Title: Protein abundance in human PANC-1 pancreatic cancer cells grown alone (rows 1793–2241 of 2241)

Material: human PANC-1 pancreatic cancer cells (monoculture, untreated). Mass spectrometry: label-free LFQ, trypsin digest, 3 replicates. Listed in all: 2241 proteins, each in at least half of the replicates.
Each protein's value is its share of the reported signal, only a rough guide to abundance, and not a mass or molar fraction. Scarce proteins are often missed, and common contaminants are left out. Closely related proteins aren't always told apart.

Symbol	Description	Abundance (ppm)	Detected in
TRMT6	tRNA (adenine(58)-N(1))-methyltransferase non-catalytic subunit TRM6	62	3/3
AP1B1	AP-1 complex subunit beta-1	61	2/3
ARL2	ADP-ribosylation factor-like protein 2	61	2/3
L3HYPDH	Trans-3-hydroxy-L-proline dehydratase	61	3/3
ATG7	Ubiquitin-like modifier-activating enzyme ATG7	61	3/3
NUDT9	ADP-ribose pyrophosphatase, mitochondrial	61	3/3
PSIP1	PC4 and SFRS1-interacting protein	61	3/3
THOC7	THO complex subunit 7	61	3/3
EIF2B1	Translation initiation factor eIF2B subunit alpha	61	3/3
POLR2B	DNA-directed RNA polymerase II subunit RPB2	61	3/3
GRIPAP1	GRIP1-associated protein 1	61	3/3
GID8	Glucose-induced degradation protein 8 homolog	61	3/3
ATF1/CREB1	Cyclic AMP-dependent transcription factor ATF-1	61	2/3
DNAJC3	DnaJ homolog subfamily C member 3	61	3/3
CTSA	Lysosomal protective protein	61	3/3
OPTN	Optineurin	60	3/3
HS1BP3	HCLS1-binding protein 3	60	3/3
MRPL53	Large ribosomal subunit protein mL53	60	3/3
STAMBP	STAM-binding protein	60	3/3
EPN1	Epsin-1	60	2/3
ARFGAP1	ADP-ribosylation factor GTPase-activating protein 1	60	3/3
MICAL1	[F-actin]-monooxygenase MICAL1	60	3/3
RPL15	Large ribosomal subunit protein eL15	60	3/3
SUCLA2	Succinate--CoA ligase [ADP-forming] subunit beta, mitochondrial	60	3/3
ISCU	Iron-sulfur cluster assembly enzyme ISCU	60	3/3
SMN1	Survival motor neuron protein	59	3/3
NCBP2	Nuclear cap-binding protein subunit 2	59	3/3
CHD1L	Chromodomain-helicase-DNA-binding protein 1-like	59	3/3
UBA3	NEDD8-activating enzyme E1 catalytic subunit	59	3/3
DLGAP5	Disks large-associated protein 5	59	3/3
BRCC3	Lys-63-specific deubiquitinase BRCC36	59	3/3
ERC1	ELKS/Rab6-interacting/CAST family member 1	59	3/3
CTSL	Procathepsin L	59	3/3
PDS5B	Sister chromatid cohesion protein PDS5 homolog B	59	3/3
KIF2A	Kinesin-like protein KIF2A	59	3/3
FIP1L1	Pre-mRNA 3'-end-processing factor FIP1	59	3/3
MRPL15	Large ribosomal subunit protein uL15m	59	3/3
TSC22D2	TSC22 domain family protein 2	58	3/3
PPP1R9B	Neurabin-2	58	3/3
STXBP2	Syntaxin-binding protein 2	58	3/3
THOC5	THO complex subunit 5	58	3/3
GUK1	Guanylate kinase	58	3/3
POLR2F	DNA-directed RNA polymerases I, II, and III subunit RPABC2	58	3/3
NUBP2	Cytosolic Fe-S cluster assembly factor NUBP2	58	2/3
GNG12	Guanine nucleotide-binding protein G(I)/G(S)/G(O) subunit gamma-12	58	3/3
DNASE2	Deoxyribonuclease-2-alpha	58	2/3
FTL	Ferritin light chain	58	3/3
GGA1	ADP-ribosylation factor-binding protein GGA1	58	3/3
RABEPK	Rab9 effector protein with kelch motifs	58	3/3
PSMG1	Proteasome assembly chaperone 1	58	3/3
LRRC59	Leucine-rich repeat-containing protein 59	57	3/3
SNW1	SNW domain-containing protein 1	57	3/3
RNF40	E3 ubiquitin-protein ligase BRE1B	57	3/3
FAU	Ubiquitin-like FUBI-ribosomal protein eS30 fusion protein	57	3/3
CLUH	Clustered mitochondria protein homolog	57	3/3
RPL34	Large ribosomal subunit protein eL34	57	3/3
COMMD8	COMM domain-containing protein 8	57	3/3
RAB3GAP1	Rab3 GTPase-activating protein catalytic subunit	57	3/3
MRPL52	Large ribosomal subunit protein mL52	57	3/3
SEPHS1	Selenide, water dikinase 1	57	3/3
RBM39	RNA-binding protein 39	57	3/3
C1orf122	Uncharacterized protein C1orf122	57	3/3
DIABLO	Diablo IAP-binding mitochondrial protein	57	3/3
PTGR2	Prostaglandin reductase 2	57	3/3
TXLNG	Gamma-taxilin	57	3/3
PRC1	Protein regulator of cytokinesis 1	56	3/3
SRGAP2B/SRGAP2C/SRGAP2	SLIT-ROBO Rho GTPase-activating protein 2B	56	3/3
STAT5B/STAT5A	Signal transducer and activator of transcription 5B	56	3/3
NUP58	Nucleoporin p58/p45	56	2/3
SRSF2	Serine/arginine-rich splicing factor 2	56	3/3
MMAB	Corrinoid adenosyltransferase MMAB	56	3/3
CCNH	Cyclin-H	56	2/3
MAD1L1	Mitotic spindle assembly checkpoint protein MAD1	56	3/3
GPKOW	G-patch domain and KOW motifs-containing protein	56	3/3
C9orf78	Splicing factor C9orf78	56	3/3
RPL13A/RPL13AP3	Large ribosomal subunit protein uL13	56	3/3
ZW10	Centromere/kinetochore protein zw10 homolog	56	3/3
GTF2B	Transcription initiation factor IIB	56	3/3
REPS1	RalBP1-associated Eps domain-containing protein 1	56	3/3
TNFAIP2	Tumor necrosis factor alpha-induced protein 2	55	3/3
MAP1S	Microtubule-associated protein 1S	55	3/3
NAA25	N-alpha-acetyltransferase 25, NatB auxiliary subunit	55	3/3
CSTF3	Cleavage stimulation factor subunit 3	55	3/3
ELAC2	Zinc phosphodiesterase ELAC protein 2	55	3/3
GADD45GIP1	Large ribosomal subunit protein mL64	55	3/3
MYO1E	Unconventional myosin-Ie	55	3/3
MRPS18A	Large ribosomal subunit protein mL66	55	3/3
NUCB1	Nucleobindin-1	55	3/3
MRPL57	Large ribosomal subunit protein mL63	55	3/3
GSTK1	Glutathione S-transferase kappa 1	55	3/3
VPS26A	Vacuolar protein sorting-associated protein 26A	55	3/3
STK38	Serine/threonine-protein kinase 38	55	3/3
LAMP2	Lysosome-associated membrane glycoprotein 2	55	2/3
KIF1A	Kinesin-like protein KIF1A	55	3/3
MED15	Mediator of RNA polymerase II transcription subunit 15	55	3/3
BSG	Basigin	54	3/3
MRPS26	Small ribosomal subunit protein mS26	54	3/3
FAM114A2	Protein FAM114A2	54	3/3
CLPB	Mitochondrial disaggregase	54	3/3
WASL	Actin nucleation-promoting factor WASL	54	3/3
UBE3A	Ubiquitin-protein ligase E3A	54	3/3
CUTC	Copper homeostasis protein cutC homolog	54	3/3
ANAPC7	Anaphase-promoting complex subunit 7	54	3/3
ROCK1	Rho-associated protein kinase 1	54	3/3
NT5C	5'(3')-deoxyribonucleotidase, cytosolic type	54	3/3
UBL4A	Ubiquitin-like protein 4A	54	2/3
MRPL58	Large ribosomal subunit protein mL62	53	3/3
HTATIP2	Protein HTATIP2	53	3/3
ACBD3	Golgi resident protein GCP60	53	3/3
PDXDC1	Pyridoxal-dependent decarboxylase domain-containing protein 1	53	3/3
SEH1L	Nucleoporin SEH1	53	2/3
URI1	Unconventional prefoldin RPB5 interactor 1	53	3/3
NRDC	Nardilysin	53	3/3
DIAPH2	Protein diaphanous homolog 2	53	3/3
GLRX	Glutaredoxin-1	53	2/3
PRMT1	Protein arginine N-methyltransferase 1	53	3/3
ZFAND6	AN1-type zinc finger protein 6	53	3/3
OARD1	ADP-ribose glycohydrolase OARD1	52	3/3
IMPDH1	Inosine-5'-monophosphate dehydrogenase 1	52	3/3
DERPC	Decreased expression in renal and prostate cancer protein	52	3/3
CERT1	Ceramide transfer protein	52	3/3
MRPS11	Small ribosomal subunit protein uS11m	52	3/3
MVD	Diphosphomevalonate decarboxylase	52	3/3
RLIG1	RNA ligase 1	52	3/3
MACROD1	ADP-ribose glycohydrolase MACROD1	52	3/3
PITHD1	PITH domain-containing protein 1	52	3/3
ARFGAP2	ADP-ribosylation factor GTPase-activating protein 2	51	3/3
CTNNBL1	Beta-catenin-like protein 1	51	3/3
POLDIP3	Polymerase delta-interacting protein 3	51	3/3
PSMD5	26S proteasome non-ATPase regulatory subunit 5	51	2/3
Mgu	Uroporphyrinogen-III synthase	51	3/3
KIF3B	Kinesin-like protein KIF3B	51	3/3
HMCES	Abasic site processing protein HMCES	51	3/3
LIG3	DNA ligase 3	51	3/3
P4HA2	Prolyl 4-hydroxylase subunit alpha-2	51	3/3
NOP58	Nucleolar protein 58	51	3/3
H2AX	Histone H2AX	51	3/3
ITGA2	Integrin alpha-2	51	3/3
COMMD4	COMM domain-containing protein 4	51	3/3
SNUPN	Snurportin-1	51	3/3
HARS2	Histidine--tRNA ligase, mitochondrial	51	3/3
RNF181	E3 ubiquitin-protein ligase RNF181	51	3/3
CEP55	Centrosomal protein of 55 kDa	50	2/3
SDCBP	Syntenin-1	50	3/3
WNK1	Serine/threonine-protein kinase WNK1	50	3/3
RNF214	RING finger protein 214	50	3/3
TBC1D13	TBC1 domain family member 13	50	3/3
WDR82	WD repeat-containing protein 82	50	2/3
PRCC	Proline-rich protein PRCC	50	3/3
RNF20	E3 ubiquitin-protein ligase BRE1A	50	3/3
NDUFV2	NADH dehydrogenase [ubiquinone] flavoprotein 2, mitochondrial	50	3/3
IFI35	Interferon-induced 35 kDa protein	50	3/3
ADAR	Double-stranded RNA-specific adenosine deaminase	50	3/3
SCPEP1	Retinoid-inducible serine carboxypeptidase	50	3/3
PPP4R2	Serine/threonine-protein phosphatase 4 regulatory subunit 2	50	3/3
ARIH1	E3 ubiquitin-protein ligase ARIH1	50	3/3
MRPS23	Small ribosomal subunit protein mS23	49	3/3
NCK1	SH2/SH3 adapter protein NCK1	49	2/3
PSMB4	Proteasome subunit beta type-4	49	3/3
SIRT1	NAD-dependent protein deacetylase sirtuin-1	49	3/3
EFL1	Elongation factor-like GTPase 1	49	3/3
ITGA3	Integrin alpha-3	49	3/3
ARHGAP29	Rho GTPase-activating protein 29	49	3/3
PPFIBP1	Liprin-beta-1	49	3/3
SH3GLB2	Endophilin-B2	49	3/3
ATXN10	Ataxin-10	48	2/3
ARHGEF7	Rho guanine nucleotide exchange factor 7	48	2/3
OSBP	Oxysterol-binding protein 1	48	3/3
NUP54	Nucleoporin p54	48	3/3
SLC4A1AP	Kanadaptin	48	3/3
CRYBG1	Beta/gamma crystallin domain-containing protein 1	48	3/3
RANBP9	Ran-binding protein 9	48	3/3
GET3	ATPase GET3	48	2/3
PRRC2A	Protein PRRC2A	48	3/3
LIMD1	LIM domain-containing protein 1	48	3/3
PREPL	Prolyl endopeptidase-like	48	3/3
ACOT9	Acyl-coenzyme A thioesterase 9, mitochondrial	47	3/3
SMAP1	Stromal membrane-associated protein 1	47	3/3
CCNT1	Cyclin-T1	47	3/3
IRF2BPL	Probable E3 ubiquitin-protein ligase IRF2BPL	47	3/3
GRWD1	Glutamate-rich WD repeat-containing protein 1	47	3/3
S100A3	Protein S100-A3	47	2/3
BRD8	Bromodomain-containing protein 8	47	3/3
GPX4	Phospholipid hydroperoxide glutathione peroxidase GPX4	47	2/3
DHX36	ATP-dependent DNA/RNA helicase DHX36	47	2/3
BCL9L	B-cell CLL/lymphoma 9-like protein	47	3/3
RNMT	mRNA cap guanine-N(7) methyltransferase	47	2/3
RIGI	Antiviral innate immune response receptor RIG-I	46	3/3
COPG2	Coatomer subunit gamma-2	46	3/3
NIT1	Deaminated glutathione amidase	46	3/3
QRICH1	Transcriptional regulator QRICH1	46	3/3
PUM1/PUM2	Pumilio homolog 1	46	3/3
HSD17B4	Peroxisomal multifunctional enzyme type 2	46	2/3
ARHGAP4	Rho GTPase-activating protein 4	46	3/3
NUP93	Nuclear pore complex protein Nup93	46	3/3
LAMP1	Lysosome-associated membrane glycoprotein 1	46	2/3
NIF3L1	NIF3-like protein 1	46	3/3
TP53BP2	Apoptosis-stimulating of p53 protein 2	46	3/3
IPO9	Importin-9	46	2/3
RABEP2	Rab GTPase-binding effector protein 2	45	3/3
NF2	Merlin	45	3/3
BYSL	Bystin	45	2/3
AURKA	Aurora kinase A	45	3/3
ARHGEF1	Rho guanine nucleotide exchange factor 1	45	3/3
CSTF2T	Cleavage stimulation factor subunit 2 tau variant	45	3/3
ATP6V1H	V-type proton ATPase subunit H	45	3/3
HLTF	Helicase-like transcription factor	45	3/3
KIF3A	Kinesin-like protein KIF3A	45	3/3
DHX29	ATP-dependent RNA helicase DHX29	45	3/3
AP3S1	AP-3 complex subunit sigma-1	45	3/3
RRP9	U3 small nucleolar RNA-interacting protein 2	45	3/3
PYGL	Glycogen phosphorylase, liver form	45	3/3
WAPL	Wings apart-like protein homolog	44	3/3
CD151	CD151 antigen	44	2/3
NOP10	H/ACA ribonucleoprotein complex subunit 3	44	3/3
DDX47	Probable ATP-dependent RNA helicase DDX47	44	3/3
PTGES2	Prostaglandin E synthase 2	44	2/3
AKAP13	A-kinase anchor protein 13	44	3/3
ZNF706	Zinc finger protein 706	44	2/3
BABAM2	BRISC and BRCA1-A complex member 2	44	3/3
MLH1	DNA mismatch repair protein Mlh1	44	3/3
MRPL30	Large ribosomal subunit protein uL30m	44	3/3
WBP4	WW domain-binding protein 4	44	3/3
BCAR1	Breast cancer anti-estrogen resistance protein 1	44	2/3
BOLA3	BolA-like protein 3	44	2/3
ZNF598	E3 ubiquitin-protein ligase ZNF598	44	3/3
EEFSEC	Selenocysteine-specific elongation factor	44	3/3
CRTAP	Cartilage-associated protein	43	3/3
NXN	Nucleoredoxin	43	3/3
VPS25	Vacuolar protein-sorting-associated protein 25	43	3/3
CNP	2',3'-cyclic-nucleotide 3'-phosphodiesterase	43	3/3
SETD7	Histone-lysine N-methyltransferase SETD7	43	3/3
RPL18A	Large ribosomal subunit protein eL20	43	3/3
LARP1	La-related protein 1	43	3/3
ALKBH5	RNA demethylase ALKBH5	43	3/3
ESF1	ESF1 homolog	42	3/3
SKIC2	Superkiller complex protein 2	42	3/3
MNAT1	CDK-activating kinase assembly factor MAT1	42	3/3
AFAP1	Actin filament-associated protein 1	42	3/3
EMD	Emerin	42	3/3
FMR1	Fragile X messenger ribonucleoprotein 1	42	3/3
NMRAL1	NmrA-like family domain-containing protein 1	42	3/3
THUMPD3	tRNA (guanine(6)-N(2))-methyltransferase THUMP3	42	3/3
GABARAP	Gamma-aminobutyric acid receptor-associated protein	42	2/3
AGA	N(4)-(beta-N-acetylglucosaminyl)-L-asparaginase	42	3/3
C2orf49	Ashwin	42	3/3
MDC1	Mediator of DNA damage checkpoint protein 1	42	3/3
MEPCE	7SK snRNA methylphosphate capping enzyme	42	2/3
CPOX	Oxygen-dependent coproporphyrinogen-III oxidase, mitochondrial	42	2/3
MRPL55	Large ribosomal subunit protein mL55	42	3/3
EXOC1	Exocyst complex component 1	42	2/3
TFRC	Transferrin receptor protein 1	41	3/3
NR3C1	Glucocorticoid receptor	41	3/3
LRRC20	Leucine-rich repeat-containing protein 20	41	3/3
UBA52/UBB/UBC	Ubiquitin-ribosomal protein eL40 fusion protein	41	3/3
RBM42	RNA-binding protein 42	41	3/3
NTMT1	N-terminal Xaa-Pro-Lys N-methyltransferase 1	41	3/3
MRPS14	Small ribosomal subunit protein uS14m	41	2/3
PTP4A2	Protein tyrosine phosphatase type IVA 2	41	2/3
WIPF2	WAS/WASL-interacting protein family member 2	41	3/3
IGF2R	Cation-independent mannose-6-phosphate receptor	41	3/3
THOC1	THO complex subunit 1	41	3/3
RCOR1	REST corepressor 1	40	2/3
HOMER3	Homer protein homolog 3	40	3/3
COMMD9	COMM domain-containing protein 9	40	3/3
NEU1	Sialidase-1	40	3/3
EXOSC1	Exosome complex component CSL4	40	3/3
SDHB	Succinate dehydrogenase [ubiquinone] iron-sulfur subunit, mitochondrial	40	3/3
NUB1	NEDD8 ultimate buster 1	40	3/3
ABI2	Abl interactor 2	40	3/3
PML	Protein PML	40	3/3
ALDH4A1	Delta-1-pyrroline-5-carboxylate dehydrogenase, mitochondrial	40	2/3
HDAC6	Protein deacetylase HDAC6	40	3/3
RB1	Retinoblastoma-associated protein	40	3/3
MORF4L1	Mortality factor 4-like protein 1	40	2/3
ABR	Active breakpoint cluster region-related protein	39	3/3
ZC3H14	Zinc finger CCCH domain-containing protein 14	39	3/3
ZFR	Zinc finger RNA-binding protein	39	3/3
PARG	Poly(ADP-ribose) glycohydrolase	39	3/3
RPL39P5/RPL39	Putative ribosomal protein eL39-like 5	39	2/3
DIDO1	Death-inducer obliterator 1	39	3/3
TRAFD1	TRAF-type zinc finger domain-containing protein 1	39	3/3
OSBPL9	Oxysterol-binding protein-related protein 9	39	2/3
TIA1	Cytotoxic granule associated RNA binding protein TIA1	39	2/3
RWDD1	RWD domain-containing protein 1	39	3/3
MPST	3-mercaptopyruvate sulfurtransferase	39	3/3
RBM24/RBM38	RNA-binding protein 24	39	2/3
MAZ	Myc-associated zinc finger protein	39	3/3
ABHD10	Palmitoyl-protein thioesterase ABHD10, mitochondrial	39	2/3
MRPS16	Small ribosomal subunit protein bS16m	38	3/3
RAD21/RAD21L1	Double-strand-break repair protein rad21 homolog	38	2/3
PLPBP	Pyridoxal phosphate homeostasis protein	38	3/3
PALM2AKAP2	PALM2-AKAP2 fusion protein	38	2/3
QDPR	Dihydropteridine reductase	38	2/3
MAPRE2	Microtubule-associated protein RP/EB family member 2	38	2/3
OSGEP	tRNA N6-adenosine threonylcarbamoyltransferase	38	3/3
VAPA	Vesicle-associated membrane protein-associated protein A	38	2/3
LAMC1	Laminin subunit gamma-1	38	2/3
HDHD5	Haloacid dehalogenase-like hydrolase domain-containing 5	38	3/3
VPS26B	Vacuolar protein sorting-associated protein 26B	38	3/3
LYPLAL1	Lysophospholipase-like protein 1	38	3/3
BROX	BRO1 domain-containing protein BROX	37	2/3
GOLGA4	Golgin subfamily A member 4	37	2/3
PEX19	Peroxisomal biogenesis factor 19	37	2/3
FKBP15	FK506-binding protein 15	37	3/3
HMGA2	High mobility group protein HMGI-C	37	3/3
GCLC	Glutamate--cysteine ligase catalytic subunit	37	2/3
ATL3	Atlastin-3	37	2/3
DARS2	Aspartate--tRNA ligase, mitochondrial	37	2/3
CDKN2AIP	CDKN2A-interacting protein	37	3/3
HEBP1	Heme-binding protein 1	36	3/3
TMED10	Transmembrane emp24 domain-containing protein 10	36	3/3
GGH	Gamma-glutamyl hydrolase	36	2/3
SPECC1L	Cytospin-A	36	3/3
DKC1	H/ACA ribonucleoprotein complex subunit DKC1	35	2/3
POLR1E	DNA-directed RNA polymerase I subunit RPA49	35	2/3
MED20	Mediator of RNA polymerase II transcription subunit 20	35	2/3
IRGQ	Immunity-related GTPase family Q protein	35	3/3
LCMT1	Leucine carboxyl methyltransferase 1	35	3/3
ACAP2	Arf-GAP with coiled-coil, ANK repeat and PH domain-containing protein 2	35	3/3
UBE2S	Ubiquitin-conjugating enzyme E2 S	35	2/3
SNX8	Sorting nexin-8	35	2/3
PFKL	ATP-dependent 6-phosphofructokinase, liver type	34	2/3
NCAPD2	Condensin complex subunit 1	34	2/3
CLIP2	CAP-Gly domain-containing linker protein 2	34	3/3
CHTOP	Chromatin target of PRMT1 protein	34	3/3
MRPS25	Small ribosomal subunit protein mS25	34	2/3
DYNLL2	Dynein light chain 2, cytoplasmic	34	2/3
EP300/CREBBP	Histone acetyltransferase p300	34	3/3
SPDL1	Protein Spindly	34	2/3
MVB12A	Multivesicular body subunit 12A	34	2/3
SCAF4	SR-related and CTD-associated factor 4	34	3/3
RPL18	Large ribosomal subunit protein eL18	34	3/3
PTPN12	Tyrosine-protein phosphatase non-receptor type 12	33	2/3
RNF2/RING1	E3 ubiquitin-protein ligase RING2	33	2/3
SMCHD1	Structural maintenance of chromosomes flexible hinge domain-containing protein 1	33	3/3
PDLIM2	PDZ and LIM domain protein 2	33	3/3
RTKN	Rhotekin	33	2/3
FKBP14	Peptidyl-prolyl cis-trans isomerase FKBP14	33	2/3
CMTR1	Cap-specific mRNA (nucleoside-2'-O-)-methyltransferase 1	33	3/3
PNPO	Pyridoxine-5'-phosphate oxidase	33	2/3
WDR70	WD repeat-containing protein 70	32	3/3
YJU2	Splicing factor YJU2	32	3/3
SDF4	45 kDa calcium-binding protein	32	3/3
RPIA	Ribose-5-phosphate isomerase	32	3/3
DDX43	Probable ATP-dependent RNA helicase DDX43	32	3/3
NUMB	Protein numb homolog	32	2/3
NDUFA2	NADH dehydrogenase [ubiquinone] 1 alpha subcomplex subunit 2	32	2/3
EXOSC10	Exosome complex component 10	32	3/3
KIF23	Kinesin-like protein KIF23	32	2/3
ARHGAP35	Rho GTPase-activating protein 35	31	3/3
EARS2	Nondiscriminating glutamyl-tRNA synthetase EARS2, mitochondrial	31	2/3
MTIF2	Translation initiation factor IF-2, mitochondrial	31	3/3
MRPL41	Large ribosomal subunit protein mL41	31	2/3
SCAMP1	Secretory carrier-associated membrane protein 1	31	2/3
WDR55	WD repeat-containing protein 55	30	2/3
CSNK2A3/CSNK2A1	Casein kinase II subunit alpha 3	30	2/3
P3H2	Prolyl 3-hydroxylase 2	30	2/3
RAB21	Ras-related protein Rab-21	30	2/3
CAVIN3	Caveolae-associated protein 3	30	3/3
YTHDF3/YTHDF1	YTH domain-containing family protein 3	30	2/3
CCDC93	Coiled-coil domain-containing protein 93	30	3/3
USP10	Ubiquitin carboxyl-terminal hydrolase 10	29	2/3
CCDC22	Coiled-coil domain-containing protein 22	29	2/3
MYEF2	Myelin expression factor 2	29	2/3
TOM1L2	TOM1-like protein 2	29	2/3
MRPL45	Large ribosomal subunit protein mL45	29	2/3
ANKHD1	Ankyrin repeat and KH domain-containing protein 1	29	2/3
OCRL	Inositol polyphosphate 5-phosphatase OCRL	29	2/3
RNF113A	E3 ubiquitin-protein ligase RNF113A	29	2/3
POLR1G	DNA-directed RNA polymerase I subunit RPA34	29	2/3
RABGGTB	Geranylgeranyl transferase type-2 subunit beta	28	2/3
SH3PXD2B	SH3 and PX domain-containing protein 2B	28	3/3
SMARCD2	SWI/SNF-related matrix-associated actin-dependent regulator of chromatin subfamily D member 2	28	2/3
COMT	Catechol O-methyltransferase	28	2/3
UPF3B	Regulator of nonsense transcripts 3B	28	2/3
DNAJC17	DnaJ homolog subfamily C member 17	28	2/3
MRRF	Ribosome-recycling factor, mitochondrial	28	2/3
TFCP2	Alpha-globin transcription factor CP2	28	2/3
ECHDC1	Ethylmalonyl-CoA decarboxylase	28	2/3
UHRF1/UHRF2	E3 ubiquitin-protein ligase UHRF1	27	3/3
LLPH	Protein LLP homolog	27	2/3
COMMD3	COMM domain-containing protein 3	27	2/3
NAGA	Alpha-N-acetylgalactosaminidase	27	2/3
MAPK3	Mitogen-activated protein kinase 3	27	2/3
MRPS27	Small ribosomal subunit protein mS27	27	2/3
TTC27	Tetratricopeptide repeat protein 27	27	2/3
METTL2A/METTL2B	tRNA N(3)-cytidine methyltransferase METTL2A	27	2/3
ITSN2	Intersectin-2	27	3/3
WDR26	WD repeat-containing protein 26	27	2/3
COASY	Bifunctional coenzyme A synthase	26	2/3
GABPB1	GA-binding protein subunit beta-1	26	2/3
GCDH	Glutaryl-CoA dehydrogenase, mitochondrial	26	2/3
CIT	Citron Rho-interacting kinase	26	2/3
STRN4/STRN3	Striatin-4	26	2/3
LEO1	RNA polymerase-associated protein LEO1	26	2/3
ZNF326	DBIRD complex subunit ZNF326	26	2/3
BPHL	Serine hydrolase BPHL	25	2/3
MAP7D3	MAP7 domain-containing protein 3	25	2/3
MRPS31	Small ribosomal subunit protein mS31	25	2/3
UCK2	Uridine-cytidine kinase 2	25	3/3
SCAF8	SR-related and CTD-associated factor 8	25	2/3
DDI2	Protein DDI1 homolog 2	25	2/3
OAS3	2'-5'-oligoadenylate synthase 3	25	2/3
MRPL39	Large ribosomal subunit protein mL39	25	3/3
RAB8A	Ras-related protein Rab-8A	24	2/3
EXOC2	Exocyst complex component 2	24	2/3
PACS1	Phosphofurin acidic cluster sorting protein 1	24	2/3
IFIT5	Interferon-induced protein with tetratricopeptide repeats 5	24	3/3
POLR2C	DNA-directed RNA polymerase II subunit RPB3	24	2/3
HOOK3	Protein Hook homolog 3	24	2/3
TGFB1I1	Transforming growth factor beta-1-induced transcript 1 protein	24	3/3
NIPSNAP3A	Protein NipSnap homolog 3A	24	2/3
MRPL3	Large ribosomal subunit protein uL3m	24	2/3
NFKB1	Nuclear factor NF-kappa-B p105 subunit	24	2/3
SIN3A	Paired amphipathic helix protein Sin3a	23	2/3
ZC3HC1	Zinc finger C3HC-type protein 1	23	2/3
TUBB4A	Tubulin beta-4A chain	23	2/3
PMPCB	Mitochondrial-processing peptidase subunit beta	23	2/3
GALNT2	Polypeptide N-acetylgalactosaminyltransferase 2	22	2/3
MRPL48	Large ribosomal subunit protein mL48	22	2/3
ZNG1B/ZNG1A/ZNG1E/…	Zinc-regulated GTPase metalloprotein activator 1B	21	2/3
MRPL38	Large ribosomal subunit protein mL38	21	2/3
RIOX2	Ribosomal oxygenase 2	21	2/3
CBS	Cystathionine beta-synthase	21	2/3
SH3BP5L	SH3 domain-binding protein 5-like	20	2/3
NRF1	Nuclear respiratory factor 1	20	2/3
KDM3B	Lysine-specific demethylase 3B	20	2/3
NUF2	Kinetochore protein Nuf2	20	2/3
ARMT1	Damage-control phosphatase ARMT1	19	2/3
SAMHD1	Deoxynucleoside triphosphate triphosphohydrolase SAMHD1	19	3/3
LMO7	LIM domain only protein 7	19	2/3
PDLIM4	PDZ and LIM domain protein 4	19	3/3
ARGLU1	Arginine and glutamate-rich protein 1	19	2/3
TAOK3	Serine/threonine-protein kinase TAO3	18	2/3
PLCG1	1-phosphatidylinositol 4,5-bisphosphate phosphodiesterase gamma-1	18	2/3
SPC25	Kinetochore protein Spc25	18	2/3
OGT	UDP-N-acetylglucosamine--peptide N-acetylglucosaminyltransferase 110 kDa subunit	18	2/3
RABEP1	Rab GTPase-binding effector protein 1	18	2/3
EDC3	Enhancer of mRNA-decapping protein 3	18	2/3
GTF2H2C/GTF2H2	General transcription factor IIH subunit 2-like protein	17	2/3
CCDC88A	Girdin	17	2/3
LAMB1	Laminin subunit beta-1	17	2/3
AIDA	Axin interactor, dorsalization-associated protein	16	2/3
NUSAP1	Nucleolar and spindle-associated protein 1	14	2/3
ZNF217	Zinc finger protein 217	14	3/3
NEXN	Nexilin	12	3/3
SNX4	Sorting nexin-4	8.7	2/3
UBE2F	NEDD8-conjugating enzyme UBE2F	8.4	3/3